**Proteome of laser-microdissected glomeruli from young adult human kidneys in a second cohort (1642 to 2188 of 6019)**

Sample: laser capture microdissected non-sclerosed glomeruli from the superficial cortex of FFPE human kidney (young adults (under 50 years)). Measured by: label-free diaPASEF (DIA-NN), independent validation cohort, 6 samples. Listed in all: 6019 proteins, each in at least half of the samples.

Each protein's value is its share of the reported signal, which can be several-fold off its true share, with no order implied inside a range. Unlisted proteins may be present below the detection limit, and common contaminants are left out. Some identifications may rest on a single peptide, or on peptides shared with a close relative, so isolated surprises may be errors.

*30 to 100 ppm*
- AAMDC (Mth938 domain-containing protein)
- ABHD10 (Palmitoyl-protein thioesterase ABHD10, mitochondrial)
- ACAD11 (Acyl-CoA dehydrogenase family member 11)
- ACADS (Short-chain specific acyl-CoA dehydrogenase, mitochondrial)
- ACIN1 (Apoptotic chromatin condensation inducer in the nucleus)
- ACLY (ATP-citrate synthase)
- ACOT7 (Cytosolic acyl coenzyme A thioester hydrolase)
- ACOT9 (Acyl-coenzyme A thioesterase 9, mitochondrial)
- ACOX1 (Peroxisomal acyl-coenzyme A oxidase 1)
- ACSS2 (Acetyl-coenzyme A synthetase, cytoplasmic)
- ADH7 (All-trans-retinol dehydrogenase [NAD(+)] ADH7)
- ADSS2 (Adenylosuccinate synthetase isozyme 2)
- AFM (Afamin)
- AGFG1 (Arf-GAP domain and FG repeat-containing protein 1)
- AGL (Glycogen debranching enzyme)
- AGO1 (Protein argonaute-1)
- AGTRAP (Type-1 angiotensin II receptor-associated protein)
- AGXT2 (Alanine--glyoxylate aminotransferase 2, mitochondrial)
- AHSP (Alpha-hemoglobin-stabilizing protein)
- ALDH8A1 (2-aminomuconic semialdehyde dehydrogenase)
- AMACR (Alpha-methylacyl-CoA racemase)
- AMPD2 (AMP deaminase 2)
- ANKHD1 (Ankyrin repeat and KH domain-containing protein 1)
- ANO6 (Anoctamin-6)
- ANP32B (Acidic leucine-rich nuclear phosphoprotein 32 family member B)
- ANP32E (Acidic leucine-rich nuclear phosphoprotein 32 family member E)
- AP1G1 (AP-1 complex subunit gamma-1)
- AP1M1 (AP-1 complex subunit mu-1)
- AP2A2 (AP-2 complex subunit alpha-2)
- AP3S1 (AP-3 complex subunit sigma-1)
- APOC1 (Apolipoprotein C-I)
- APOO (MICOS complex subunit MIC26)
- APPL2 (DCC-interacting protein 13-beta)
- AQP1 (Aquaporin-1)
- ARF5 (ADP-ribosylation factor 5)
- ARHGAP17 (Rho GTPase-activating protein 17)
- ARHGAP18 (Rho GTPase-activating protein 18)
- ARHGEF1 (Rho guanine nucleotide exchange factor 1)
- ARHGEF6 (Rho guanine nucleotide exchange factor 6)
- ARL2 (ADP-ribosylation factor-like protein 2)
- ARPIN (Arpin)
- ASAH1 (Acid ceramidase)
- ASPDH (Aspartate dehydrogenase domain-containing protein)
- ASPH (Aspartyl/asparaginyl beta-hydroxylase)
- ATAD3A (ATPase family AAA domain-containing protein 3A)
- ATP2B1 (Plasma membrane calcium-transporting ATPase 1)
- ATP5PF (ATP synthase peripheral stalk subunit F6, mitochondrial)
- ATP6V1C1 (V-type proton ATPase subunit C 1)
- ATP6V1D (V-type proton ATPase subunit D)
- AUH (Methylglutaconyl-CoA hydratase, mitochondrial)
- BAG3 (BAG family molecular chaperone regulator 3)
- BAX (Apoptosis regulator BAX)
- BCAT2 (Branched-chain-amino-acid aminotransferase, mitochondrial)
- BCL2L13 (Bcl-2-like protein 13)
- BCS1L (Mitochondrial chaperone BCS1)
- BHMT2 (S-methylmethionine--homocysteine S-methyltransferase BHMT2)
- BORCS5 (BLOC-1-related complex subunit 5)
- BPHL (Serine hydrolase BPHL)
- C1QB (Complement C1q subcomponent subunit B)
- C1QC (Complement C1q subcomponent subunit C)
- C4B (Complement C4-B)
- CALHM5 (Calcium homeostasis modulator protein 5)
- CBR4 (3-oxoacyl-[acyl-carrier-protein] reductase)
- CCAR1 (Cell division cycle and apoptosis regulator protein 1)
- CCDC124 (Coiled-coil domain-containing protein 124)
- CD109 (CD109 antigen)
- CD44 (CD44 antigen)
- CD5L (CD5 antigen-like)
- CD81 (CD81 antigen)
- CD9 (CD9 antigen)
- CDC42BPA (Serine/threonine-protein kinase MRCK alpha)
- CDC42BPB (Serine/threonine-protein kinase MRCK beta)
- CDC42EP4 (Cdc42 effector protein 4)
- CEPT1 (Choline/ethanolaminephosphotransferase 1)
- CES2 (Cocaine esterase)
- CFD (Complement factor D)
- CHCHD2 (Coiled-coil-helix-coiled-coil-helix domain-containing protein 2)
- CHD4 (Chromodomain-helicase-DNA-binding protein 4)
- CHDH (Choline dehydrogenase, mitochondrial)
- CHTOP (Chromatin target of PRMT1 protein)
- CLASP2 (CLIP-associating protein 2)
- CLEC3B (Tetranectin)
- CLIP1 (CAP-Gly domain-containing linker protein 1)
- CMAS (N-acylneuraminate cytidylyltransferase)
- CNN2 (Calponin-2)
- CNOT1 (CCR4-NOT transcription complex subunit 1)
- CNRIP1 (CB1 cannabinoid receptor-interacting protein 1)
- COL21A1 (Collagen alpha-1(XXI) chain)
- COL5A1 (Collagen alpha-1(V) chain)
- COMMD10 (COMM domain-containing protein 10)
- COMMD3 (COMM domain-containing protein 3)
- COPE (Coatomer subunit epsilon)
- COPS4 (COP9 signalosome complex subunit 4)
- COX6C (Cytochrome c oxidase subunit 6C)
- CPNE2 (Copine-2)
- CPNE8 (Copine-8)
- CPSF7 (Cleavage and polyadenylation specificity factor subunit 7)
- CPVL (Probable serine carboxypeptidase CPVL)
- CREB1 (Cyclic AMP-responsive element-binding protein 1)
- CROCC (Rootletin)
- CRYM (Ketimine reductase mu-crystallin)
- CSDE1 (Cold shock domain-containing protein E1)
- CSNK1A1 (Casein kinase I isoform alpha)
- CTSC (Dipeptidyl peptidase 1)
- CUL3 (Cullin-3)
- CUL5 (Cullin-5)
- CXADR (Coxsackievirus and adenovirus receptor)
- CYTH3 (Cytohesin-3)
- DCTN3 (Dynactin subunit 3)
- DCTN4 (Dynactin subunit 4)
- DDI2 (Protein DDI1 homolog 2)
- DDX19A (ATP-dependent RNA helicase DDX19A)
- DDX42 (ATP-dependent RNA helicase DDX42)
- DEK (Protein DEK)
- DMD (Dystrophin)
- DMTN (Dematin)
- DOCK1 (Dedicator of cytokinesis protein 1)
- DPM1 (Dolichol-phosphate mannosyltransferase subunit 1)
- DPP3 (Dipeptidyl peptidase 3)
- DPP7 (Dipeptidyl peptidase 2)
- DPYD (Dihydropyrimidine dehydrogenase [NADP(+)])
- DPYS (Dihydropyrimidinase)
- DRG1 (Developmentally-regulated GTP-binding protein 1)
- DST (Dystonin)
- DTD1 (D-aminoacyl-tRNA deacylase 1)
- DTNA (Dystrobrevin alpha)
- DTNB (Dystrobrevin beta)
- ECHDC3 (Enoyl-CoA hydratase domain-containing protein 3, mitochondrial)
- EEF1E1 (Eukaryotic translation elongation factor 1 epsilon-1)
- EFNB2 (Ephrin-B2)
- EGFR (Epidermal growth factor receptor)
- EIF2S2 (Eukaryotic translation initiation factor 2 subunit 2)
- EIF3E (Eukaryotic translation initiation factor 3 subunit E)
- EIF3G (Eukaryotic translation initiation factor 3 subunit G)
- EIF3H (Eukaryotic translation initiation factor 3 subunit H)
- EIF4A1 (Eukaryotic initiation factor 4A-I)
- EIF4G1 (Eukaryotic translation initiation factor 4 gamma 1)
- EIF4G2 (Eukaryotic translation initiation factor 4 gamma 2)
- ELOC (Elongin-C)
- EMC1 (ER membrane protein complex subunit 1)
- EML3 (Echinoderm microtubule-associated protein-like 3)
- EPDR1 (Mammalian ependymin-related protein 1)
- EPN2 (Epsin-2)
- EPRS1 (Bifunctional glutamate/proline--tRNA ligase)
- EPS8 (Epidermal growth factor receptor kinase substrate 8)
- ERAP1 (Endoplasmic reticulum aminopeptidase 1)
- ERAP2 (Endoplasmic reticulum aminopeptidase 2)
- ERMP1 (Endoplasmic reticulum metallopeptidase 1)
- ERO1A (ERO1-like protein alpha)
- ERP29 (Endoplasmic reticulum resident protein 29)
- ERP44 (Endoplasmic reticulum resident protein 44)
- EVA1B (Protein eva-1 homolog B)
- EVL (Ena/VASP-like protein)
- EXOC1 (Exocyst complex component 1)
- EXOC3 (Exocyst complex component 3)
- EXOC6B (Exocyst complex component 6B)
- EXOC8 (Exocyst complex component 8)
- F12 (Coagulation factor XII)
- F7 (Coagulation factor VII)
- F8A1 (40-kDa huntingtin-associated protein)
- FABP4 (Fatty acid-binding protein, adipocyte)
- FAF2 (FAS-associated factor 2)
- FARSA (Phenylalanine--tRNA ligase alpha subunit)
- FBP2 (Fructose-1,6-bisphosphatase isozyme 2)
- FDPS (Farnesyl pyrophosphate synthase)
- FDXR (NADPH:adrenodoxin oxidoreductase, mitochondrial)
- FGL2 (Fibroleukin)
- FKBP4 (Peptidyl-prolyl cis-trans isomerase FKBP4)
- FMC1 (Protein FMC1 homolog)
- FMO1 (Flavin-containing monooxygenase 1)
- FMR1 (Fragile X messenger ribonucleoprotein 1)
- FNBP1L (Formin-binding protein 1-like)
- FRMD1 (FERM domain-containing protein 1)
- FRMD8 (FERM domain-containing protein 8)
- FRY (Protein furry homolog)
- FUBP3 (Far upstream element-binding protein 3)
- FUCA1 (Tissue alpha-L-fucosidase)
- GALE (UDP-glucose 4-epimerase)
- GALK2 (N-acetylgalactosamine kinase)
- GARS1 (Glycine--tRNA ligase)
- GART (Trifunctional purine biosynthetic protein adenosine-3)
- GBF1 (Golgi-specific brefeldin A-resistance guanine nucleotide exchange factor 1)
- GCN1 (Stalled ribosome sensor GCN1)
- GDA (Guanine deaminase)
- GFUS (GDP-L-fucose synthase)
- GGH (Gamma-glutamyl hydrolase)
- GIMAP1 (GTPase IMAP family member 1)
- GIMAP5 (GTPase IMAP family member 5)
- GIPC3 (PDZ domain-containing protein GIPC3)
- GJB1 (Gap junction beta-1 protein)
- GLIPR2 (Golgi-associated plant pathogenesis-related protein 1)
- GLRX3 (Glutaredoxin-3)
- GLS (Glutaminase kidney isoform, mitochondrial)
- GMPPB (Mannose-1-phosphate guanylyltransferase catalytic subunit beta)
- GNAO1 (Guanine nucleotide-binding protein G(o) subunit alpha)
- GNG10 (Guanine nucleotide-binding protein G(I)/G(S)/G(O) subunit gamma-10)
- GNG2 (Guanine nucleotide-binding protein G(I)/G(S)/G(O) subunit gamma-2)
- GNPDA1 (Glucosamine-6-phosphate deaminase 1)
- GNS (N-acetylglucosamine-6-sulfatase)
- GOLGA7 (Golgin subfamily A member 7)
- GORASP2 (Golgi reassembly-stacking protein 2)
- GPD2 (Glycerol-3-phosphate dehydrogenase, mitochondrial)
- GRPEL1 (GrpE protein homolog 1, mitochondrial)
- GSTM1 (Glutathione S-transferase Mu 1)
- GTF2I (General transcription factor II-I)
- H2AC20 (Histone H2A type 2-C)
- HCLS1 (Hematopoietic lineage cell-specific protein)
- HDGFL2 (Hepatoma-derived growth factor-related protein 2)
- HEBP2 (Heme-binding protein 2)
- HEXB (Beta-hexosaminidase subunit beta)
- HIP1R (Huntingtin-interacting protein 1-related protein)
- HNRNPAB (Heterogeneous nuclear ribonucleoprotein A/B)
- HNRNPUL1 (Heterogeneous nuclear ribonucleoprotein U-like protein 1)
- HPGD (15-hydroxyprostaglandin dehydrogenase [NAD(+)])
- HS1BP3 (HCLS1-binding protein 3)
- HSD17B12 (Very-long-chain 3-oxoacyl-CoA reductase)
- HSDL2 (Hydroxysteroid dehydrogenase-like protein 2)
- HVCN1 (Voltage-gated hydrogen channel 1)
- IDH3B (Isocitrate dehydrogenase [NAD] subunit beta, mitochondrial)
- IFI16 (Gamma-interferon-inducible protein 16)
- IFIT2 (Interferon-induced protein with tetratricopeptide repeats 2)
- IGBP1 (Immunoglobulin-binding protein 1)
- IGFALS (Insulin-like growth factor-binding protein complex acid labile subunit)
- IGHV3-23 (Immunoglobulin heavy variable 3-23)
- IGHV3-49 (Immunoglobulin heavy variable 3-49)
- IGKV1D-33 (Immunoglobulin kappa variable 1D-33)
- IGKV2-28 (Immunoglobulin kappa variable 2-28)
- IMPA1 (Inositol monophosphatase 1)
- IMPDH2 (Inosine-5'-monophosphate dehydrogenase 2)
- IPO5 (Importin-5)
- IPO7 (Importin-7)
- IRF2BPL (Probable E3 ubiquitin-protein ligase IRF2BPL)
- IST1 (IST1 homolog)
- ITGA2 (Integrin alpha-2)
- ITGA6 (Integrin alpha-6)
- ITGB2 (Integrin beta-2)
- JPT2 (Jupiter microtubule associated homolog 2)
- KDSR (3-ketodihydrosphingosine reductase)
- KIAA1217 (Sickle tail protein homolog)
- KIAA1671 (Uncharacterized protein KIAA1671)
- KIF13B (Kinesin-like protein KIF13B)
- KPNA6 (Importin subunit alpha-7)
- KRT19 (Keratin, type I cytoskeletal 19)
- KYAT3 (Kynurenine--oxoglutarate transaminase 3)
- LACTB2 (Endoribonuclease LACTB2)
- LAMA4 (Laminin subunit alpha-4)
- LAMTOR5 (Ragulator complex protein LAMTOR5)
- LANCL2 (LanC-like protein 2)
- LCN2 (Neutrophil gelatinase-associated lipocalin)
- LETM1 (Mitochondrial proton/calcium exchanger protein)
- LMAN1 (Protein ERGIC-53)
- LMCD1 (LIM and cysteine-rich domains protein 1)
- LNPEP (Leucyl-cystinyl aminopeptidase)
- LNPK (Endoplasmic reticulum junction formation protein lunapark)
- LONP1 (Lon protease homolog, mitochondrial)
- LPA (Apolipoprotein(a))
- LRBA (Lipopolysaccharide-responsive and beige-like anchor protein)
- LRRC59 (Leucine-rich repeat-containing protein 59)
- LRRFIP1 (Leucine-rich repeat flightless-interacting protein 1)
- LSM1 (U6 snRNA-associated Sm-like protein LSm1)
- LUC7L2 (Putative RNA-binding protein Luc7-like 2)
- LUZP1 (Leucine zipper protein 1)
- LXN (Latexin)
- MAN2C1 (Alpha-mannosidase 2C1)
- MAP7D1 (MAP7 domain-containing protein 1)
- MAPK1IP1L (MAPK-interacting and spindle-stabilizing protein-like)
- MARK3 (MAP/microtubule affinity-regulating kinase 3)
- MAVS (Mitochondrial antiviral-signaling protein)
- MCAM (Cell surface glycoprotein MUC18)
- MCCC2 (Methylcrotonoyl-CoA carboxylase beta chain, mitochondrial)
- ME1 (NADP-dependent malic enzyme)
- MESD (LRP chaperone MESD)
- METAP2 (Methionine aminopeptidase 2)
- MGAM (Maltase-glucoamylase)
- MINK1 (Misshapen-like kinase 1)
- MMRN2 (Multimerin-2)
- MON2 (Protein MON2 homolog)
- MPC2 (Mitochondrial pyruvate carrier 2)
- MPDU1 (Mannose-P-dolichol utilization defect 1 protein)
- MRC2 (C-type mannose receptor 2)
- MROH1 (Maestro heat-like repeat-containing protein family member 1)
- MRPL19 (Large ribosomal subunit protein bL19m)
- MRPS27 (Small ribosomal subunit protein mS27)
- MRPS34 (Small ribosomal subunit protein mS34)
- MSI2 (RNA-binding protein Musashi homolog 2)
- MT1G (Metallothionein-1G)
- MTA2 (Metastasis-associated protein MTA2)
- MTPN (Myotrophin)
- MVB12A (Multivesicular body subunit 12A)
- MXRA8 (Matrix remodeling-associated protein 8)
- MYEF2 (Myelin expression factor 2)
- MYLK3 (Myosin light chain kinase 3)
- MYO18A (Unconventional myosin-XVIIIa)
- NAGA (Alpha-N-acetylgalactosaminidase)
- NAGLU (Alpha-N-acetylglucosaminidase)
- NAMPT (Nicotinamide phosphoribosyltransferase)
- NAPG (Gamma-soluble NSF attachment protein)
- NAXD (ATP-dependent (S)-NAD(P)H-hydrate dehydratase)
- NCK1 (SH2/SH3 adapter protein NCK1)
- NCKIPSD (NCK-interacting protein with SH3 domain)
- NCSTN (Nicastrin)
- NDUFA10 (NADH dehydrogenase [ubiquinone] 1 alpha subcomplex subunit 10, mitochondrial)
- NDUFA8 (NADH dehydrogenase [ubiquinone] 1 alpha subcomplex subunit 8)
- NDUFB1 (NADH dehydrogenase [ubiquinone] 1 beta subcomplex subunit 1)
- NDUFB2 (NADH dehydrogenase [ubiquinone] 1 beta subcomplex subunit 2, mitochondrial)
- NDUFB3 (NADH dehydrogenase [ubiquinone] 1 beta subcomplex subunit 3)
- NDUFB8 (NADH dehydrogenase [ubiquinone] 1 beta subcomplex subunit 8, mitochondrial)
- NECAB1 (N-terminal EF-hand calcium-binding protein 1)
- NECTIN2 (Nectin-2)
- NEK9 (Serine/threonine-protein kinase Nek9)
- NIPSNAP3A (Protein NipSnap homolog 3A)
- NISCH (Nischarin)
- NLN (Neurolysin, mitochondrial)
- NOP56 (Nucleolar protein 56)
- NOS3 (Nitric oxide synthase 3)
- NPC2 (NPC intracellular cholesterol transporter 2)
- NRM (Nurim)
- NTPCR (Cancer-related nucleoside-triphosphatase)
- NUDC (Nuclear migration protein nudC)
- NUDCD2 (NudC domain-containing protein 2)
- NUDT16 (U8 snoRNA-decapping enzyme)
- NUDT5 (ADP-sugar pyrophosphatase)
- OAT (Ornithine aminotransferase, mitochondrial)
- OPLAH (5-oxoprolinase)
- OSBPL9 (Oxysterol-binding protein-related protein 9)
- PAH (Phenylalanine-4-hydroxylase)
- PAIP1 (Polyadenylate-binding protein-interacting protein 1)
- PAK2 (Serine/threonine-protein kinase PAK 2)
- PALM (Paralemmin-1)
- PANK4 (4'-phosphopantetheine phosphatase)
- PATJ (InaD-like protein)
- PAXX (Protein PAXX)
- PBDC1 (Protein PBDC1)
- PCDH1 (Protocadherin-1)
- PCNP (PEST proteolytic signal-containing nuclear protein)
- PCYT1A (Choline-phosphate cytidylyltransferase A)
- PDCD5 (Programmed cell death protein 5)
- PDZK1 (Na(+)/H(+) exchange regulatory cofactor NHE-RF3)
- PFDN6 (Prefoldin subunit 6)
- PGM5 (Phosphoglucomutase-like protein 5)
- PHLDB1 (Pleckstrin homology-like domain family B member 1)
- PIP4K2A (Phosphatidylinositol 5-phosphate 4-kinase type-2 alpha)
- PIP4K2C (Phosphatidylinositol 5-phosphate 4-kinase type-2 gamma)
- PIR (Pirin)
- PITPNA (Phosphatidylinositol transfer protein alpha isoform)
- PITPNB (Phosphatidylinositol transfer protein beta isoform)
- PKN1 (Serine/threonine-protein kinase N1)
- PLAA (Phospholipase A-2-activating protein)
- PLEKHA5 (Pleckstrin homology domain-containing family A member 5)
- PLOD3 (Multifunctional procollagen lysine hydroxylase and glycosyltransferase LH3)
- PLXNB2 (Plexin-B2)
- PMPCA (Mitochondrial-processing peptidase subunit alpha)
- PMVK (Phosphomevalonate kinase)
- POGLUT1 (Protein O-glucosyltransferase 1)
- POLR2M (DNA-directed RNA polymerase II subunit GRINL1A, isoforms 4/5)
- POR (NADPH--cytochrome P450 reductase)
- PPM1F (Protein phosphatase 1F)
- PPM1G (Protein phosphatase 1G)
- PPP1R9B (Neurabin-2)
- PRELP (Prolargin)
- PRKAR2B (cAMP-dependent protein kinase type II-beta regulatory subunit)
- PRKCA (Protein kinase C alpha type)
- PRODH2 (Hydroxyproline dehydrogenase)
- PROS1 (Vitamin K-dependent protein S)
- PRPF8 (Pre-mRNA-processing-splicing factor 8)
- PRPSAP2 (Phosphoribosyl pyrophosphate synthase-associated protein 2)
- PSIP1 (PC4 and SFRS1-interacting protein)
- PSMA2 (Proteasome subunit alpha type-2)
- PSMB10 (Proteasome subunit beta type-10)
- PSMB2 (Proteasome subunit beta type-2)
- PSMB5 (Proteasome subunit beta type-5)
- PSMB6 (Proteasome subunit beta type-6)
- PSMB9 (Proteasome subunit beta type-9)
- PSMD12 (26S proteasome non-ATPase regulatory subunit 12)
- PSMD13 (26S proteasome non-ATPase regulatory subunit 13)
- PSMD14 (26S proteasome non-ATPase regulatory subunit 14)
- PSMD8 (26S proteasome non-ATPase regulatory subunit 8)
- PSPC1 (Paraspeckle component 1)
- PTK7 (Inactive tyrosine-protein kinase 7)
- PTPN11 (Tyrosine-protein phosphatase non-receptor type 11)
- PUF60 (Poly(U)-binding-splicing factor PUF60)
- PURB (Transcriptional regulator protein Pur-beta)
- PXDN (Peroxidasin homolog)
- RAB10 (Ras-related protein Rab-10)
- RAB12 (Ras-related protein Rab-12)
- RAB18 (Ras-related protein Rab-18)
- RAB1B (Ras-related protein Rab-1B)
- RAB3GAP2 (Rab3 GTPase-activating protein non-catalytic subunit)
- RAB8A (Ras-related protein Rab-8A)
- RABGAP1L (Rab GTPase-activating protein 1-like)
- RABIF (Guanine nucleotide exchange factor MSS4)
- RANBP1 (Ran-specific GTPase-activating protein)
- RANGAP1 (Ran GTPase-activating protein 1)
- RAPGEF3 (Rap guanine nucleotide exchange factor 3)
- RBBP9 (Serine hydrolase RBBP9)
- RBKS (Ribokinase)
- RBM12 (RNA-binding protein 12)
- RBM4 (RNA-binding protein 4)
- RBP5 (Retinol-binding protein 5)
- RCN1 (Reticulocalbin-1)
- RCSD1 (CapZ-interacting protein)
- REEP5 (Receptor expression-enhancing protein 5)
- RELA (Transcription factor p65)
- RGN (Regucalcin)
- RILPL1 (RILP-like protein 1)
- ROCK1 (Rho-associated protein kinase 1)
- RPA1 (Replication protein A 70 kDa DNA-binding subunit)
- RPL17 (Large ribosomal subunit protein uL22)
- RPL19 (Large ribosomal subunit protein eL19)
- RPL30 (Large ribosomal subunit protein eL30)
- RPL32 (Large ribosomal subunit protein eL32)
- RPL34 (Large ribosomal subunit protein eL34)
- RPRD1B (Regulation of nuclear pre-mRNA domain-containing protein 1B)
- RPS27 (Small ribosomal subunit protein eS27)
- RRP9 (U3 small nucleolar RNA-interacting protein 2)
- SAA4 (Serum amyloid A-4 protein)
- SAE1 (SUMO-activating enzyme subunit 1)
- SARDH (Sarcosine dehydrogenase, mitochondrial)
- SART3 (Spliceosome associated factor 3, U4/U6 recycling protein)
- SBF2 (Myotubularin-related protein 13)
- SBSPON (Somatomedin-B and thrombospondin type-1 domain-containing protein)
- SCAMP3 (Secretory carrier-associated membrane protein 3)
- SCCPDH (Saccharopine dehydrogenase-like oxidoreductase)
- SCRIB (Protein scribble homolog)
- SDC1 (Syndecan-1)
- SDSL (Serine dehydratase-like)
- SEC13 (Protein SEC13 homolog)
- SEL1L (Protein sel-1 homolog 1)
- SELENOP (Selenoprotein P)
- SEMA5A (Semaphorin-5A)
- SERPINA5 (Plasma serine protease inhibitor)
- SF3A1 (Splicing factor 3A subunit 1)
- SF3A2 (Splicing factor 3A subunit 2)
- SF3A3 (Splicing factor 3A subunit 3)
- SHROOM3 (Protein Shroom3)
- SIAE (Sialate O-acetylesterase)
- SIPA1 (Signal-induced proliferation-associated protein 1)
- SLC25A10 (Mitochondrial dicarboxylate carrier)
- SLC25A12 (Electrogenic aspartate/glutamate antiporter SLC25A12, mitochondrial)
- SLC2A1 (Solute carrier family 2, facilitated glucose transporter member 1)
- SLC30A9 (Proton-coupled zinc antiporter SLC30A9, mitochondrial)
- SLC44A1 (Choline transporter-like protein 1)
- SLCO2A1 (Solute carrier organic anion transporter family member 2A1)
- SLFN5 (Schlafen family member 5)
- SLIRP (SRA stem-loop-interacting RNA-binding protein, mitochondrial)
- SMAP1 (Stromal membrane-associated protein 1)
- SMARCA5 (SWI/SNF-related matrix-associated actin-dependent regulator of chromatin subfamily A member 5)
- SMARCC2 (SWI/SNF complex subunit SMARCC2)
- SMC3 (Structural maintenance of chromosomes protein 3)
- SNAP23 (Synaptosomal-associated protein 23)
- SNRNP200 (U5 small nuclear ribonucleoprotein 200 kDa helicase)
- SNRNP70 (U1 small nuclear ribonucleoprotein 70 kDa)
- SNRPA1 (U2 small nuclear ribonucleoprotein A')
- SNRPB2 (U2 small nuclear ribonucleoprotein B'')
- SNX27 (Sorting nexin-27)
- SP100 (Nuclear autoantigen Sp-100)
- SPAG9 (C-Jun-amino-terminal kinase-interacting protein 4)
- SPNS1 (Protein spinster homolog 1)
- SPP2 (Secreted phosphoprotein 24)
- SPR (Sepiapterin reductase)
- SRM (Spermidine synthase)
- SRP68 (Signal recognition particle subunit SRP68)
- SSB (Lupus La protein)
- SSH3 (Protein phosphatase Slingshot homolog 3)
- SSR1 (Translocon-associated protein subunit alpha)
- STAT3 (Signal transducer and activator of transcription 3)
- STAT6 (Signal transducer and activator of transcription 6)
- STK24 (Serine/threonine-protein kinase 24)
- STRAP (Serine-threonine kinase receptor-associated protein)
- STUB1 (E3 ubiquitin-protein ligase CHIP)
- STX12 (Syntaxin-12)
- SUCLA2 (Succinate--CoA ligase [ADP-forming] subunit beta, mitochondrial)
- SUCLG1 (Succinate--CoA ligase [ADP/GDP-forming] subunit alpha, mitochondrial)
- SUGT1 (Protein SGT1 homolog)
- SUMO1 (Small ubiquitin-related modifier 1)
- SUPT16H (FACT complex subunit SPT16)
- SWAP70 (Switch-associated protein 70)
- SYNE2 (Nesprin-2)
- TAP1 (Antigen peptide transporter 1)
- TAP2 (Antigen peptide transporter 2)
- TARDBP (TAR DNA-binding protein 43)
- TARS3 (Threonine--tRNA ligase 2, cytoplasmic)
- TBC1D17 (TBC1 domain family member 17)
- TBCA (Tubulin-specific chaperone A)
- TBCD (Tubulin-specific chaperone D)
- TBCE (Tubulin-specific chaperone E)
- TBXA2R (Thromboxane A2 receptor)
- TCERG1 (Transcription elongation regulator 1)
- TECR (Very-long-chain enoyl-CoA reductase)
- TGOLN2 (Trans-Golgi network integral membrane protein 2)
- TIMM50 (Mitochondrial import inner membrane translocase subunit TIM50)
- TIMP3 (Metalloproteinase inhibitor 3)
- TINAG (Tubulointerstitial nephritis antigen)
- TM9SF2 (Transmembrane 9 superfamily member 2)
- TMED4 (Transmembrane emp24 domain-containing protein 4)
- TMED7 (Transmembrane emp24 domain-containing protein 7)
- TMEM30A (Cell cycle control protein 50A)
- TMEM33 (Transmembrane protein 33)
- TMOD1 (Tropomodulin-1)
- TMOD2 (Tropomodulin-2)
- TMSB10 (Thymosin beta-10)
- TMT1A (Thiol S-methyltransferase TMT1A)
- TNPO3 (Transportin-3)
- TP53BP2 (Apoptosis-stimulating of p53 protein 2)
- TP53I3 (Quinone oxidoreductase PIG3)
- TPP2 (Tripeptidyl-peptidase 2)
- TPR (Nucleoprotein TPR)
- TRIM25 (E3 ubiquitin/ISG15 ligase TRIM25)
- TRIP10 (Cdc42-interacting protein 4)
- TRIQK (Triple QxxK/R motif-containing protein)
- TSG101 (Tumor susceptibility gene 101 protein)
- TTC38 (Tetratricopeptide repeat protein 38)
- TUBAL3 (Tubulin alpha chain-like 3)
- U2SURP (U2 snRNP-associated SURP motif-containing protein)
- UBA2 (SUMO-activating enzyme subunit 2)
- UBA6 (Ubiquitin-like modifier-activating enzyme 6)
- UBA7 (Ubiquitin-like modifier-activating enzyme 7)
- UBR4 (E3 ubiquitin-protein ligase UBR4)
- UFC1 (Ubiquitin-fold modifier-conjugating enzyme 1)
- UFD1 (Ubiquitin recognition factor in ER-associated degradation protein 1)
- UFL1 (E3 UFM1-protein ligase 1)
- UGDH (UDP-glucose 6-dehydrogenase)
- UNC119B (Protein unc-119 homolog B)
- USP9X (Ubiquitin carboxyl-terminal hydrolase 9X)
- VAMP3 (Vesicle-associated membrane protein 3)
- VAMP8 (Vesicle-associated membrane protein 8)
- VDAC3 (Non-selective voltage-gated ion channel VDAC3)
- VPS13C (Intermembrane lipid transfer protein VPS13C)
- VPS16 (Vacuolar protein sorting-associated protein 16 homolog)
- VPS18 (Vacuolar protein sorting-associated protein 18 homolog)
- VPS25 (Vacuolar protein-sorting-associated protein 25)
- VPS28 (Vacuolar protein sorting-associated protein 28 homolog)
- VPS35L (VPS35 endosomal protein-sorting factor-like)
- VPS36 (Vacuolar protein-sorting-associated protein 36)
- VPS37C (Vacuolar protein sorting-associated protein 37C)
- VTI1A (Vesicle transport through interaction with t-SNAREs homolog 1A)
- VWA5A (von Willebrand factor A domain-containing protein 5A)
- WASH3P (Putative WAS protein family homolog 3)
- WASHC2A (WASH complex subunit 2A)
- WASHC4 (WASH complex subunit 4)
- WWP2 (NEDD4-like E3 ubiquitin-protein ligase WWP2)
- XPNPEP1 (Xaa-Pro aminopeptidase 1)
- XPO1 (Exportin-1)
- XPO7 (Exportin-7)
- YES1 (Tyrosine-protein kinase Yes)
- YTHDF2 (YTH domain-containing family protein 2)
- YTHDF3 (YTH domain-containing family protein 3)